Fut8 Alpha-(1,6)-fucosyltransferase, Rattus norvegicus

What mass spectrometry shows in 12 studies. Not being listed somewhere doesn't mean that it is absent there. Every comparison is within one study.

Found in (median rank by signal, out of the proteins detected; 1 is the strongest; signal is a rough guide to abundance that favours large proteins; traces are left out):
* glomerulus [rank 2300 of 6200 (1 study)]
* R28 cells [rank 1900 of 4200 (1 study)]
* heart [rank 3100 of 6700 (1 study)]
* kidney tubules [rank 3000 of 5900 (1 study)]
* cardiomyocytes [rank 3100 of 5500 (1 study)]
* bone marrow mesenchymal stromal cells [rank 3600 of 7300 (1 study)]
* cortical neurons [rank 3200 of 4700 (1 study)]
* trigeminal ganglion [rank 3300 of 4800 (1 study)]
* neurointermediate lobe of pituitary [rank 4400 of 7800 (1 study)]
* kidney [rank 4800 of 7600 (2 studies, 4100 to 5600)]
* INS-1E cells [rank 6000 of 10000 (1 study)]

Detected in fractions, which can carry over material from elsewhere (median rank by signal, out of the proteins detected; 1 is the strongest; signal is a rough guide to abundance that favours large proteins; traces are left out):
* L6 myoblasts, membranes [rank 620 of 6200 (1 study)]

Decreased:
* membrane-enriched fraction of rat L6 myoblast cell line differentiated into myotubes; 3 days of differentiation vs undifferentiated myoblasts: 1.8x (n=3)
* membrane-enriched fraction of rat L6 myoblast cell line differentiated into myotubes; 7-day myotubes vs undifferentiated myoblasts: 2.5x (n=3)

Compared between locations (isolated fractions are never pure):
* Rattus norvegicus INS-1E cells; membrane fraction vs total lysate: 1.8x higher (n=3)